A0A0D3C7I8, Malate dehydrogenase in Brassica oleracea

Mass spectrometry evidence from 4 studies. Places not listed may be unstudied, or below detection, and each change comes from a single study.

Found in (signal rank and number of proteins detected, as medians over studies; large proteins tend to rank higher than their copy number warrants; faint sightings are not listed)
- fermented cabbage (microbial community with Brassica oleracea)  #35 of 1000 (1 study)
- seedling  #33 of 120 (1 study)
- leaf  #1600 of 5200 (1 study)

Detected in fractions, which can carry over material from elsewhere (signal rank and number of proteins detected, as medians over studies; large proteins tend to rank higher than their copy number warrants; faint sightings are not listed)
- apoplast, extracellular vesicles  #38 of 890 (1 study)